**Total membrane proteome of a Flavobacterium johnsoniae UW101 bamA depletion strain grown with inducer (rows 1–201 of 1611)**

In this engineered strain, the gene for BamA is placed under a promoter switched on by anhydrotetracycline (aTC). BamA is the central β-barrel protein of the machinery that folds and inserts proteins into the bacterial outer membrane. Cells were grown in rich medium with aTC, so BamA is expressed, and total membranes were collected by ultracentrifugation for label-free proteomics.

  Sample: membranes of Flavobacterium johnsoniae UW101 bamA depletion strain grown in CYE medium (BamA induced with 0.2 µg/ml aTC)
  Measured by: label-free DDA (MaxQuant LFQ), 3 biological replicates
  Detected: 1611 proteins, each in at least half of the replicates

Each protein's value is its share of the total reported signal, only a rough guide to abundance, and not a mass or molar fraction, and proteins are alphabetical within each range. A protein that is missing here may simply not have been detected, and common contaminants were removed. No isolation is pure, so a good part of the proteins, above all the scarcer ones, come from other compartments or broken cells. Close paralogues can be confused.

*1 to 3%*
ATP synthase subunit beta (atpD) [A5FLS1]; RagB/SusD domain protein (Fjoh_0404) [A5FMX2]; OmpA/MotB domain protein (Fjoh_0697) [A5FM39]; Uncharacterized protein (Fjoh_3442) [A5FEB7]; Large ribosomal subunit protein uL5 (rplE) [A5FMY8]; Large ribosomal subunit protein uL6 (rplF) [A5FN06]; Large ribosomal subunit protein bL9 (rplI) [A5FE75]; Large ribosomal subunit protein uL16 (rplP) [A5FMZ3]; Large ribosomal subunit protein bL17 (rplQ) [A5FN14]; Large ribosomal subunit protein bL19 (rplS) [A5FHV5]; Large ribosomal subunit protein bL25 (rplY) [A5FKV4]; Small ribosomal subunit protein uS2 (rpsB) [A5FJG9]; Small ribosomal subunit protein uS7 (rpsG) [A5FMY4]; Small ribosomal subunit protein uS8 (rpsH) [A5FN07].

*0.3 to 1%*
ATP synthase subunit alpha (atpA) [A5FL34]; Chaperone protein DnaK (dnaK) [A5FGL1]; Histone family protein DNA-binding protein (Fjoh_0139) [A5FNN8]; Hypothetical lipoprotein (Fjoh_0259) [A5FNC9]; Heat shock protein Hsp90 (Fjoh_0260) [A5FND0]; SusC-like TonB-dependent receptor (Fjoh_0403) [A5FMY7]; Hypothetical lipoprotein (Fjoh_0405) [A5FMX3]; Biopolymer transporter ExbD (Fjoh_0491) [A5FMP2]; Outer membrane transport energization protein ExbD (Fjoh_0492) [A5FMP3]; MotA/TolQ/ExbB proton channel (Fjoh_0493) [A5FMP4]; Succinate dehydrogenase/fumarate reductase iron-sulfur subunit (Fjoh_0675) [A5FM51]; Succinate dehydrogenase or fumarate reductase, flavoprotein subunit (Fjoh_0676) [A5FM52].
SusC-like TonB-dependent receptor (Fjoh_0736) [A5FLZ8]; Outer membrane protein beta-barrel domain-containing protein (Fjoh_1311) [A5FKD0]; Periplasmic chaperone PpiD (Fjoh_1415) [A5FK18]; Outer membrane protein beta-barrel domain-containing protein (Fjoh_1517) [A5FJR6]; Cytochrome c, class I (Fjoh_1634) [A5FJF1]; 4Fe-4S ferredoxin, iron-sulfur binding domain protein (Fjoh_1635) [A5FJF2]; Hypothetical lipoprotein (Fjoh_1638) [A5FJF5]; Cytochrome-c oxidase (Fjoh_1641) [A5FJE4]; Cytochrome c oxidase, subunit III (Fjoh_1660) [A5FJD2]; Alkyl hydroperoxide reductase/ Thiol specific antioxidant/ Mal allergen (Fjoh_2117) [A5FI28]; peptidylprolyl isomerase (Fjoh_2368) [A5FHC0]; Cytochrome c oxidase, cbb3-type, subunit I (Fjoh_2537) [A5FGW0].
RND efflux system, outer membrane lipoprotein, NodT family (Fjoh_3226) [A5FEY6]; Efflux transporter, RND family, MFP subunit (Fjoh_3228) [A5FEW7]; SusC-like TonB-dependent receptor (Fjoh_4814) [A5FAF5]; GldK (gldK) [A5FIS8]; GldM (gldM) [A5FIT0]; Chaperonin GroEL (groEL) [A5FIV1]; oxoglutarate dehydrogenase (succinyl-transferring) (kgd) [A5FKI2]; Large ribosomal subunit protein uL1 (rplA) [A5FIJ0]; Large ribosomal subunit protein uL2 (rplB) [A5FMZ7]; Large ribosomal subunit protein uL3 (rplC) [A5FMY1]; Large ribosomal subunit protein uL11 (rplK) [A5FIK2]; Large ribosomal subunit protein bL12 (rplL) [A5FIJ2].
Large ribosomal subunit protein uL14 (rplN) [A5FMZ0]; Large ribosomal subunit protein bL21 (rplU) [A5FJP5]; Large ribosomal subunit protein bL27 (rpmA) [A5FJP6]; Large ribosomal subunit protein bL28 (rpmB) [A5F9Z1]; 50S ribosomal protein L31 (rpmE2) [A5FNT0]; DNA-directed RNA polymerase subunit alpha (rpoA) [A5FN15]; DNA-directed RNA polymerase subunit beta (rpoB) [A5FIJ3]; DNA-directed RNA polymerase subunit beta' (rpoC) [A5FIJ4]; 30S ribosomal protein S1 (rpsA) [A5FG81]; Small ribosomal subunit protein uS3 (rpsC) [A5FMZ4]; Small ribosomal subunit protein uS5 (rpsE) [A5FN04]; Small ribosomal subunit protein uS9 (rpsI) [A5FJH0].
Small ribosomal subunit protein uS15 (rpsO) [A5FJZ2]; Small ribosomal subunit protein bS18 (rpsR) [A5FE76]; Protein translocase subunit SecA (secA) [A5F9W6]; Multifunctional fusion protein (secDF) [A5FHP4]; Protein translocase subunit SecY (secY) [A5FN01]; Elongation factor Tu (tuf) [A5FIJ9].

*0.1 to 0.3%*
ATP synthase subunit a (atpB) [A5FL30]; ATP synthase subunit b (atpF) [A5FL32]; ATP synthase gamma chain (atpG) [A5FL19]; ATP synthase subunit delta (atpH) [A5FL33]; ATP-dependent Clp protease proteolytic subunit (clpP) [A5FJ87]; Chaperone protein DnaJ (dnaJ) [A5F9S3]; Enolase (eno) [A5FN12]; Multifunctional fusion protein (fabZ) [A5FFU1]; Signal recognition particle protein (ffh) [A5FNE4]; Hypothetical lipoprotein (Fjoh_0092) [A5FNU6]; ParB-like partition protein (Fjoh_0203) [A5FNH8]; Tetratricopeptide TPR_2 repeat protein (Fjoh_0213) [A5FNH4]; OmpA/MotB domain protein (Fjoh_0258) [A5FNC8]; Hypothetical lipoprotein (Fjoh_0264) [A5FNC0]; Polysaccharide export protein (Fjoh_0353) [A5FN31]; Citrate synthase (Fjoh_0367) [A5FN11]; TonB family protein (Fjoh_0490) [A5FMP1]; Biotin carboxylase (Fjoh_0644) [A5FM87]; Glutamate dehydrogenase (Fjoh_0708) [A5FM33]; ATPase associated with various cellular activities, AAA_3 (Fjoh_0715) [A5FM23]; Hypothetical lipoprotein (Fjoh_0823) [A5FLQ8]; Outer membrane protein beta-barrel domain-containing protein (Fjoh_0885) [A5FLJ4]; Band 7 protein (Fjoh_1007) [A5FL74]; Hypothetical lipoprotein (Fjoh_1066) [A5FL25]; Superoxide dismutase (Fjoh_1129) [A5FKV6]; Zinc metalloprotease (Fjoh_1159) [A5FKS9].
Dihydrolipoyllysine-residue succinyltransferase component of 2-oxoglutarate dehydrogenase complex (Fjoh_1255) [A5FKI1]; TonB-dependent receptor (Fjoh_1260) [A5FKG9]; RNA polymerase, sigma 70 subunit, RpoD family (Fjoh_1433) [A5FK06]; Pyruvate dehydrogenase E1 component subunit beta (Fjoh_1475) [A5FJW2]; TonB-dependent receptor, plug (Fjoh_1490) [A5FJU2]; Histone family protein DNA-binding protein (Fjoh_1534) [A5FJQ1]; Dihydrolipoamide acetyltransferase component of pyruvate dehydrogenase complex (Fjoh_1552) [A5FJN7]; DUF2723 domain-containing protein (Fjoh_1626) [A5FJG8]; Polysulphide reductase, NrfD (Fjoh_1636) [A5FJF3]; cytochrome-c oxidase (Fjoh_1640) [A5FJE3]; Malate dehydrogenase (Oxaloacetate-decarboxylating) (NADP(+))., Phosphate acetyltransferase (Fjoh_1651) [A5FJD9]; Trigger factor, N-terminal domain protein (Fjoh_1701) [A5FJ86]; AsmA family protein (Fjoh_1716) [A5FJ68]; L-glutamate gamma-semialdehyde dehydrogenase (Fjoh_1753) [A5FJ30]; Porin (Fjoh_1779) [A5FJ03]; Two component transcriptional regulator, LuxR family (Fjoh_1791) [A5FJ00]; Peptidase family S33 (Fjoh_1801) [A5FIZ2]; PKD domain containing protein (Fjoh_1873) [A5FIR6]; LemA family protein (Fjoh_1891) [A5FIP6]; Protein translocase subunit yajC (Fjoh_2203) [A5FHU0]; ABC transporter related (Fjoh_2245) [A5FHQ2]; Peptidase family M61 domain protein (Fjoh_2360) [A5FHC7]; DEAD/DEAH box helicase domain protein (Fjoh_2402) [A5FH88]; Blue (Type 1) copper domain protein (Fjoh_2412) [A5FH82]; Copper-containing nitrite reductase (Fjoh_2418) [A5FH74]; Cytochrome c, class I (Fjoh_2538) [A5FGW1].
Phosphate transport regulator (Fjoh_2577) [A5FGR1]; ATPase AAA-2 domain protein (Fjoh_2583) [A5FGR7]; Proline dehydrogenase (Fjoh_2814) [A5FG39]; OmpA/MotB domain protein (Fjoh_2921) [A5FFS2]; Anti-sigma-factor antagonist (Fjoh_3137) [A5FF71]; Transporter, hydrophobe/amphiphile efflux-1 (HAE1) family (Fjoh_3227) [A5FEW6]; UspA domain protein (Fjoh_3232) [A5FEX1]; Two component transcriptional regulator, winged helix family (Fjoh_3460) [A5FEA3]; Outermembrane protein (Fjoh_3514) [A5FE38]; TonB-dependent siderophore receptor (Fjoh_4221) [A5FC34]; Acriflavin resistance protein (Fjoh_4285) [A5FBY4]; Efflux transporter, RND family, MFP subunit (Fjoh_4286) [A5FBW7]; Hypothetical lipoprotein (Fjoh_4343) [A5FBR6]; Mammalian cell entry related domain protein (Fjoh_4584) [A5FB31]; Glyceraldehyde-3-phosphate dehydrogenase (Fjoh_4590) [A5FB24]; SusC-like TonB-dependent receptor (Fjoh_4671) [A5FAV4]; Dihydrolipoyl dehydrogenase (Fjoh_4676) [A5FAU2]; RagB/SusD domain protein (Fjoh_4815) [A5FAF6]; Hypothetical lipoprotein (Fjoh_5006) [A5F9W8]; Transporter (Fjoh_5008) [A5F9W0]; Scramblase family protein (Fjoh_5036) [A5F9T2]; Cell division protein FtsA (ftsA) [A5FIX0]; ATP-dependent zinc metalloprotease FtsH (ftsH) [A5FGN4]; Elongation factor G (fusA) [A5FMY3]; GldJ (gldJ) [A5FJM9]; Glutamine--fructose-6-phosphate aminotransferase [isomerizing] (glmS) [A5FLQ7].
Ferrochelatase (hemH) [A5FLE0]; Translation initiation factor IF-2 (infB) [A5FJF9]; Probable malate:quinone oxidoreductase (mqo) [A5FGX2]; Glucosamine-6-phosphate deaminase (nagB) [A5FAF3]; NADH-quinone oxidoreductase subunit D (nuoD) [A5FKI7]; NADH-quinone oxidoreductase subunit F (nuoF) [A5FKK2]; NADH dehydrogenase subunit G (nuoG) [A5FKK1]; NADH-quinone oxidoreductase subunit H (nuoH) [A5FKK0]; Transcription termination/antitermination protein NusA (nusA) [A5FJF8]; Transcription termination/antitermination protein NusG (nusG) [A5FIK1]; Phenylalanine--tRNA ligase beta subunit (pheT) [A5FFM8]; Protein RecA (recA) [A5FLA2]; Ribonuclease Y (rny) [A5FNQ7]; Large ribosomal subunit protein uL4 (rplD) [A5FMY0]; Large ribosomal subunit protein uL15 (rplO) [A5FN02]; Large ribosomal subunit protein uL18 (rplR) [A5FN05]; Large ribosomal subunit protein bL20 (rplT) [A5FP04]; Large ribosomal subunit protein uL30 (rpmD) [A5FN03]; Large ribosomal subunit protein bL32 (rpmF) [A5FM90]; Small ribosomal subunit protein uS4 (rpsD) [A5FN16]; Small ribosomal subunit protein bS6 (rpsF) [A5FE77]; Small ribosomal subunit protein uS13 (rpsM) [A5FN18]; Small ribosomal subunit protein bS16 (rpsP) [A5FKD9]; Ribosomal silencing factor RsfS (rsfS) [A5FGN5]; Succinate--CoA ligase (sucD) [A5FFV4]; Elongation factor Ts (tsf) [A5FJI4].

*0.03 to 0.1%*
Adenosylhomocysteinase (ahcY) [A5FJK3]; ATP-dependent Clp protease ATP-binding subunit ClpX (clpX) [A5FJ88]; DAHP synthetase I/KDSA (Fjoh_0514) [A5FML3]; Band 7 protein (Fjoh_0860) [A5FLN0]; Methyltransferase type 11 (Fjoh_1001) [A5FL84]; SusC-like TonB-dependent receptor (Fjoh_1560) [A5FJN2]; UspA domain protein (Fjoh_1627) [A5FJF6]; Quinol:cytochrome C oxidoreductase (Fjoh_1639) [A5FJE2]; MscS Mechanosensitive ion channel (Fjoh_1674) [A5FJB5]; Dihydrolipoyl dehydrogenase (Fjoh_2133) [A5FI10]; Leucine dehydrogenase (Fjoh_2201) [A5FHT8]; Glucosamine-6-phosphate isomerase (Fjoh_2381) [A5FHB8]; Hypothetical lipoprotein (Fjoh_2510) [A5FGY9]; Lipoprotein (Fjoh_3984) [A5FCS9]; ABC transporter, ATPase subunit (Fjoh_3986) [A5FCR6]; Mg-chelatase subunit ChlI-like protein (Fjoh_4336) [A5FBS5]; AMP-dependent synthetase and ligase (Fjoh_4728) [A5FAN8]; Dihydrolipoamide acetyltransferase component of pyruvate dehydrogenase complex (Fjoh_4988) [A5F9X8]; Elongation factor 4 (lepA) [A5FLU8]; Phosphatidylglycerol--prolipoprotein diacylglyceryl transferase (lgt) [A5FHM3]; Cell shape-determining protein MreB (mreB) [A5FJX8]; UDP-N-acetylglucosamine--N-acetylmuramyl-(pentapeptide) pyrophosphoryl-undecaprenol N-acetylglucosamine transferase (murG) [A5FIY3]; NADH-quinone oxidoreductase subunit I (nuoI) [A5FKJ9]; NADH dehydrogenase subunit M (nuoM) [A5FKK8]; 3-methyl-2-oxobutanoate hydroxymethyltransferase (panB) [A5FAQ5]; Small ribosomal subunit protein uS14 (rpsN) [A5FN08].
Queuine tRNA-ribosyltransferase (tgt) [A5FNZ0]; Wza (wza) [A5FN23]; Membrane protein insertase YidC (yidC) [A5FHA5].

The highest-ranking proteins are ribosomal subunits, which pellet with membranes in this crude preparation, together with ATP synthase and cbb3-type cytochrome oxidase from the inner membrane. Outer membrane proteins also rank high, including the SusC/SusD pair Fjoh_0403/Fjoh_0404, several β-barrel proteins and an OmpA-family protein. BamA is supplied from an inducible promoter, so its level need not match the wild type.